## NFU1 iron-sulfur cluster scaffold homolog, mitochondrial (NFU1) in Homo sapiens [Q9UMS0] (entries 1 to 221 of 665)

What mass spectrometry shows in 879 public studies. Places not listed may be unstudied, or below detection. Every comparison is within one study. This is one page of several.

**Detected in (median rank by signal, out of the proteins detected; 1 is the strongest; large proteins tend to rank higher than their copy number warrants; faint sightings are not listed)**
• interventricular septum — no. 670 of 5400 (1 study)
• IMR-90 cells — no. 900 of 7500 (1 study)
• OV231 cells — no. 960 of 7200 (1 study)
• 2-cell embryo — no. 890 of 6100 (1 study)
• germinal vesicle oocytes — no. 1100 of 6000 (1 study)
• occipital artery — no. 910 of 4200 (1 study)
• OV81.2 cells — no. 1200 of 7200 (1 study)
• AMO-1 cells — no. 1100 of 5300 (1 study)
• mammary xenograft tumor (Homo sapiens with Mus musculus) — no. 1400 of 8100 (1 study)
• jejunal enterocytes — no. 1200 of 6200 (1 study)
• BeWo b30 cells — no. 1000 of 4000 (1 study)
• blastocyst — no. 1200 of 5800 (1 study)
• subcutaneous adipose tissue — no. 1100 of 4800 (2 studies, 670 to 1600)
• VL-17A cells — no. 1300 of 6100 (1 study)
• patient-derived tumoroids — no. 1400 of 6600 (1 study)
• NT2 cells — no. 1300 of 6100 (2 studies, 1100 to 1500)
• glioma stem cells — no. 1400 of 7000 (3 studies, 1300 to 5200)
• BEAS-2B cells — no. 1200 of 5100 (2 studies, 690 to 1700)
• left ventricle — no. 1200 of 5000 (5 studies, 550 to 1800)
• MDA-MB-436 cells — no. 700 of 1600 (1 study)
• pheochromocytoma cells — no. 1000 of 3600 (1 study)
• HMC3 cells — no. 1600 of 8100 (2 studies, 1300 to 1800)
• left ventricle myocardium — no. 920 of 2700 (3 studies, 320 to 1200)
• HMEC-1 cells — no. 1100 of 3300 (1 study)
• LNCaP AI cells — no. 1500 of 6700 (1 study)
• cholangiocytes — no. 1600 of 7500 (1 study)
• glioblastoma primary cells — no. 1100 of 3200 (1 study)
• N/TERT-1 keratinocytes — no. 1600 of 6900 (1 study)
• lymphoma cell lines — no. 1800 of 9100 (1 study)
• A2780 cells — no. 1700 of 7300 (3 studies, 1400 to 2200)
• Huh7 cells — no. 1700 of 7400 (9 studies, middle half 1500 to 1900)
• colorectal adenoma — no. 1600 of 6300 (2 studies, 1100 to 2000)
• NCI-H23 cells — no. 1600 of 6100 (2 studies, 1400 to 1700)
• colon cancer cells — no. 1600 of 6100 (1 study)
• adipocytes — no. 1200 of 3700 (2 studies, 1000 to 1500)
• induced neurons — no. 1700 of 6700 (4 studies, 1200 to 3200)
• NCI-H660 cells — no. 2000 of 9500 (1 study)
• right ventricle myocardium — no. 1100 of 2600 (1 study)
• jejunal mucosa — no. 1700 of 6400 (1 study)
• HEK293A cells — no. 1400 of 4400 (1 study)
• cultured adipocytes — no. 1600 of 6000 (1 study)
• HCT-15 cells — no. 1600 of 5900 (2 studies, 510 to 2700)
• hESC-derived organoids — no. 1800 of 7200 (1 study)
• SK-MEL-28 cells — no. 1800 of 7000 (2 studies, 1700 to 1900)
• T24 cells — no. 1900 of 7700 (2 studies, 1500 to 2300)
• LNCaP cells — no. 1900 of 7700 (2 studies, 1600 to 2100)
• WM239A cells — no. 1800 of 7200 (1 study)
• JHOC-5 cells — no. 1800 of 6900 (2 studies, 1300 to 2300)
• SaOS-2 cells — no. 1600 of 5400 (2 studies, 860 to 2300)
• iPS cells — no. 1800 of 6700 (2 studies, 1300 to 2300)
• ERα-CALUX cells — no. 1500 of 4700 (1 study)
• iPSC-derived cardiomyocytes — no. 1700 of 6000 (5 studies, 1000 to 2400)
• A549-ACE2 cells (Homo sapiens with Severe acute respiratory syndrome-related coronavirus) — no. 1700 of 5700 (1 study)
• jejunal enteroids — no. 1800 of 6700 (1 study)
• brain endothelial cells — no. 2100 of 8500 (1 study)
• PEO1 cells — no. 1800 of 6300 (1 study)
• neurons — no. 1700 of 5800 (1 study)
• H460 cells — no. 1300 of 3000 (1 study)
• Huh-7 Lunet cells — no. 1200 of 2700 (1 study)
• HCC1937 cells — no. 1500 of 4100 (1 study)
• SU.86.86 cells — no. 2100 of 7900 (1 study)
• H1299 cells — no. 2000 of 7300 (3 studies, 1500 to 2100)
• Calu-3 cells — no. 2000 of 7400 (2 studies, 1800 to 2200)
• lung endothelial cells — no. 2200 of 8500 (1 study)
• cardiac endothelial cells — no. 2200 of 8400 (1 study)
• MO3.13 cells — no. 1300 of 3200 (1 study)
• cancer cell lines — no. 2000 of 6900 (2 studies, 1500 to 2400)
• CaOV3 cells — no. 1700 of 5000 (1 study)
• dermal microvascular endothelial cells — no. 1900 of 6700 (2 studies, 1800 to 2100)
• testis — no. 1800 of 5700 (1 study)
• endothelial colony forming cells — no. 2200 of 8300 (1 study)
• 451Lu cells — no. 1500 of 4000 (1 study)
• kidney endothelial cells — no. 2200 of 8500 (1 study)
• left atrium — no. 1700 of 5300 (1 study)
• EA.hy926 cells — no. 2100 of 7900 (2 studies, 1700 to 2600)
• microglia — no. 2000 of 7200 (1 study)
• AC16 cells — no. 1900 of 6500 (2 studies, 1600 to 2300)
• heart left ventricle — no. 1300 of 3100 (5 studies, 940 to 2100)
• placenta — no. 960 of 1600 (1 study)
• KYSE-270 cells — no. 2200 of 8300 (1 study)
• platelets — no. 1500 of 3800 (2 studies, 1100 to 1900)
• differentiated neural progenitor cells — no. 1900 of 5900 (1 study)
• right atrial appendage — no. 1500 of 3900 (1 study)
• proximal tubular epithelial cells — no. 1900 of 6400 (1 study)
• CD4+ T cells — no. 2100 of 7700 (2 studies, 1400 to 2900)
• MDA-MB-415 cells — no. 1600 of 4000 (1 study)
• RH36 cells — no. 1600 of 4300 (1 study)
• Huh7 cells (Homo sapiens with SARS coronavirus) — no. 2000 of 6500 (1 study)
• iPSC-derived astrocytes — no. 1900 of 6100 (2 studies, 1100 to 2700)
• HAP1 cells — no. 2100 of 7000 (10 studies, middle half 1800 to 2400)
• heart — no. 1300 of 2800 (5 studies, 300 to 2000)
• aortic smooth muscle cells — no. 1800 of 5300 (1 study)
• Huh7 cells (Homo sapiens with MERS coronavirus) — no. 2100 of 6900 (1 study)
• liver endothelial cells — no. 2300 of 8400 (1 study)
• aortic endothelial cells — no. 2000 of 6100 (2 studies, 1900 to 2000)
• valve interstitial cells — no. 2200 of 7600 (1 study)
• double-positive cells — no. 1900 of 5800 (1 study)
• BE(2)-C cells — no. 2200 of 7400 (1 study)
• pancreatic islets — no. 1800 of 5200 (2 studies, 1200 to 2400)
• EBC-1 cells — no. 1800 of 5000 (2 studies, 1600 to 2000)
• temporal artery — no. 1600 of 4200 (1 study)
• Caco-2 cells (Homo sapiens with Severe acute respiratory syndrome coronavirus 2) — no. 1900 of 5200 (3 studies, 1500 to 3600)
• GP2d cells — no. 2000 of 6200 (1 study)
• BT40 cells — no. 1800 of 4600 (1 study)
• Hep3B2.1-7 cells — no. 2100 of 6600 (1 study)
• SNU-423 cells — no. 2100 of 6600 (1 study)
• SW480 cells — no. 2200 of 7200 (6 studies, 650 to 2600)
• brown adipocytes — no. 1400 of 3100 (1 study)
• oocytes — no. 1100 of 1900 (1 study)
• prefrontal cortex — no. 2400 of 8500 (1 study)
• CD8+ T cells — no. 1400 of 2900 (1 study)
• MCF-7 cells — no. 2000 of 5900 (19 studies, middle half 1600 to 3100)
• SUIT-2.028 cells — no. 1100 of 1700 (1 study)
• gastric cancer cell lines — no. 2300 of 7500 (1 study)
• neuroblastoma cells — no. 1300 of 2300 (2 studies, 520 to 2000)
• stem cell-derived islets — no. 1800 of 4700 (1 study)
• Caki-2 cells — no. 1500 of 3300 (1 study)
• SK-OV-3 cells — no. 1700 of 3900 (4 studies, 850 to 2200)
• HT-1080 cells — no. 2400 of 8200 (3 studies, 2000 to 3700)
• intestine — no. 1300 of 2400 (2 studies, 1200 to 1400)
• telencephalic organoids — no. 2100 of 5900 (1 study)
• BT-474 cells — no. 2100 of 6100 (3 studies, 2100 to 2900)
• HUVEC-CS cells — no. 2100 of 5900 (1 study)
• cardiac organoids — no. 2000 of 5200 (2 studies, 1400 to 2500)
• Huh7 xenograft tumor (Homo sapiens with Mus musculus) — no. 1800 of 4400 (1 study)
• SF188 cells — no. 1400 of 2800 (1 study)
• K562 cells — no. 2100 of 6100 (19 studies, middle half 1500 to 2700)
• embryonic stem cells — no. 2300 of 7200 (5 studies, 2000 to 3600)
• HepG2 cells — no. 2100 of 6000 (20 studies, middle half 1600 to 2400)
• colon goblet cells — no. 2300 of 6800 (1 study)
• white matter — no. 2300 of 6900 (1 study)
• DU145 cells — no. 2200 of 6200 (2 studies, 1700 to 2600)
• blood outgrowth endothelial cells — no. 2500 of 8300 (1 study)
• Jurkat cells — no. 2300 of 6700 (8 studies, middle half 2100 to 3300)
• pluripotent stem cells — no. 2100 of 5600 (1 study)
• U2OS cells — no. 2000 of 5200 (18 studies, middle half 1700 to 2500)
• pericytes (Homo sapiens with Severe acute respiratory syndrome coronavirus 2) — no. 2300 of 6500 (1 study)
• iPSC-derived dopaminergic neurons — no. 2600 of 8800 (1 study)
• CuFi-5 cells — no. 1700 of 3700 (1 study)
• OMM2.3 cells — no. 1600 of 3300 (1 study)
• OVCAR-3 cells — no. 2600 of 8700 (2 studies, 2600 to 2700)
• SKOV3-IP1 cells — no. 2200 of 6300 (1 study)
• HSC-6 cells — no. 1600 of 3200 (1 study)
• HFFF-TERT fibroblasts (Homo sapiens with Vaccinia virus) — no. 2200 of 5800 (1 study)
• right atrium — no. 2100 of 5200 (2 studies, 1800 to 2400)
• HUVEC — no. 2500 of 7500 (4 studies, 1700 to 2700)
• visceral adipose tissue — no. 1400 of 2500 (1 study)
• Ramos cells — no. 2100 of 5500 (4 studies, 1300 to 2300)
• alveolar type 2 epithelial cells — no. 1500 of 2600 (1 study)
• synovial fibroblasts — no. 1800 of 4100 (2 studies, 810 to 2900)
• prostate cancer cells — no. 2600 of 8400 (2 studies, 1800 to 3500)
• AsPC-1 cells — no. 2100 of 5300 (2 studies, 1800 to 2400)
• Huh7 cells (Homo sapiens with Severe acute respiratory syndrome coronavirus 2) — no. 2200 of 5900 (2 studies, 1900 to 2500)
• cardiac microtissue — no. 1700 of 3300 (1 study)
• 293T cells (Homo sapiens with Severe acute respiratory syndrome coronavirus 2) — no. 2500 of 7600 (1 study)
• dental pulp stem cells — no. 1900 of 4400 (1 study)
• 143B cells — no. 2000 of 4500 (1 study)
• medulla oblongata — no. 1600 of 2900 (1 study)
• cancer-associated fibroblasts — no. 2400 of 6700 (2 studies, 2100 to 2700)
• UM-UC-3 cells — no. 1900 of 4100 (2 studies, 1800 to 2000)
• HEK293 cells — no. 2400 of 6600 (37 studies, middle half 2000 to 2900)
• HSMM-C3 cells — no. 1900 of 4100 (1 study)
• foreskin fibroblasts — no. 2800 of 9000 (1 study)
• kidney — no. 1600 of 3100 (6 studies, 860 to 1900)
• amniotic fluid cells — no. 1500 of 2700 (1 study)
• astrocytes (Homo sapiens with Severe acute respiratory syndrome coronavirus 2) — no. 2200 of 5600 (1 study)
• HFFF-TERT fibroblasts — no. 2300 of 5700 (1 study)
• induced pluripotent stem cells — no. 2600 of 7700 (14 studies, middle half 2100 to 3300)
• A375R cells — no. 2200 of 5600 (1 study)
• fibroblasts — no. 2300 of 5700 (4 studies, 1200 to 3700)
• intestinal organoid monolayers (Homo sapiens with microbial community) — no. 2400 of 6300 (1 study)
• PC-3 cells — no. 2500 of 6900 (7 studies, 1400 to 4500)
• HPAC cells — no. 2400 of 6100 (1 study)
• kidney tubulointerstitium — no. 2500 of 6800 (1 study)
• HCT116 cells — no. 2300 of 5700 (27 studies, middle half 2000 to 2900)
• 293T cells — no. 2200 of 5400 (2 studies, 2000 to 2400)
• U-87 MG cells — no. 2700 of 7900 (2 studies, 1300 to 4100)
• 22Rv1 cells — no. 2300 of 5600 (6 studies, 1500 to 4400)
• Calu-3 cells (Homo sapiens with Severe acute respiratory syndrome coronavirus 2) — no. 2600 of 7400 (3 studies, 1900 to 4200)
• Caco-2 cells — no. 2200 of 5200 (5 studies, 1500 to 2800)
• gingival fibroblasts (Homo sapiens with Human alphaherpesvirus 1) — no. 2200 of 5200 (1 study)
• dermal fibroblasts — no. 2300 of 5800 (5 studies, 160 to 3000)
• A549 cells — no. 2400 of 6300 (27 studies, middle half 2000 to 2800)
• hepatocyte-like cells — no. 1800 of 3300 (1 study)
• MIA PaCa-2 cells — no. 2400 of 6100 (9 studies, middle half 2000 to 3200)
• DLD-1 cells — no. 2000 of 4200 (6 studies, 1700 to 3100)
• VCaP cells — no. 2400 of 6300 (2 studies, 2100 to 2800)
• HEK293T cells — no. 2400 of 5800 (33 studies, middle half 1700 to 2800)
• PNT1A cells — no. 2200 of 5300 (1 study)
• LPS141 cells — no. 2500 of 6600 (1 study)
• sperm — no. 2500 of 6800 (2 studies, 2400 to 2700)
• MM.1S cells — no. 2600 of 6800 (5 studies, 1800 to 4200)
• MEG-01 cells — no. 2700 of 7300 (2 studies, 2500 to 2800)
• skeletal muscle — no. 1700 of 2800 (8 studies, middle half 1300 to 2000)
• 1321N1 cells — no. 3200 of 11000 (1 study)
• H1975 cells — no. 1700 of 3000 (1 study)
• HFF-1 cells (Homo sapiens with Human betaherpesvirus 5) — no. 2200 of 5100 (1 study)
• coronary artery endothelial cells — no. 2200 of 4800 (2 studies, 2100 to 2300)
• pericytes (Homo sapiens with Human immunodeficiency virus 1 with Severe acute respiratory syndrome coronavirus 2) — no. 2500 of 6500 (1 study)
• A549-ACE2 cells (Homo sapiens with Severe acute respiratory syndrome coronavirus 2) — no. 2300 of 5400 (2 studies, 1700 to 2900)
• iPSC-derived macrophages — no. 1900 of 3700 (3 studies, 1700 to 4100)
• bone marrow stromal stem cells — no. 1900 of 3700 (1 study)
• glioblastoma cells — no. 2600 of 6800 (4 studies, 2000 to 3800)
• pancreatic cancer cells — no. 2500 of 6300 (3 studies, 940 to 4200)
• umbilical vein endothelial cells — no. 2400 of 5900 (3 studies, 2000 to 2800)
• keratinocytes — no. 2000 of 4000 (3 studies, 2000 to 2200)
• NCI-H1650 cells — no. 1800 of 3300 (1 study)
• SK-MEL-2 cells — no. 2600 of 6600 (1 study)
• cerebral cortex — no. 2400 of 5500 (4 studies, 2100 to 2900)
• MAST109 cells — no. 3000 of 8700 (1 study)
• monocyte-derived macrophages — no. 2400 of 5700 (6 studies, 1100 to 3300)
• HL-60 cells — no. 2400 of 5500 (4 studies, 1000 to 3400)
• T47D cells — no. 2200 of 4700 (6 studies, 1000 to 3800)
• Panc 10.05 cells — no. 2400 of 5500 (1 study)
• MOLT-16 cells — no. 1900 of 3400 (1 study)
• SK-N-BE(2)-C cells — no. 2200 of 4700 (1 study)
• myocardium — no. 1700 of 2800 (1 study)
• astrocytes — no. 2400 of 5600 (1 study)
• neural stem cells — no. 2900 of 8400 (2 studies, 2600 to 3300)
• bone marrow plasma cells — no. 2300 of 4900 (2 studies, 2000 to 2500)
• breast — no. 2300 of 5000 (2 studies, 1800 to 2800)